== Uncharacterized protein (PA1160) in Pseudomonas aeruginosa [Q9I4H7] ==

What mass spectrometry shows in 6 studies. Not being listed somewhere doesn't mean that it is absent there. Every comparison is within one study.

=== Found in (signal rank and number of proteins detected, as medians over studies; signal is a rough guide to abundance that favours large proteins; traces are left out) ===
* cultured cells — no. 1300 of 3300 (6 studies, 1100 to 1600)

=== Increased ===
* Pseudomonas aeruginosa cultured in LB medium to early stationary phase | oxaborole-resistant mutant 5 vs wild type | 2.1× (n=4)
* Pseudomonas aeruginosa cultured in LB medium to early stationary phase | oxaborole-resistant mutant 7 vs wild type | 2.2× (n=4)
* Pseudomonas aeruginosa cultured in LB medium to early stationary phase | oxaborole-resistant mutant 10 vs wild type | 1.7× (n=4)
* Pseudomonas aeruginosa cultured in LB medium to early stationary phase | oxaborole-resistant mutant 11 vs wild type | 2.4× (n=4)

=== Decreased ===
* Pseudomonas aeruginosa clinical isolate LESB58 grown in cation-adjusted Mueller-Hinton broth | carbenicillin (4 h) vs untreated 4 h control | 1.7× (n=4)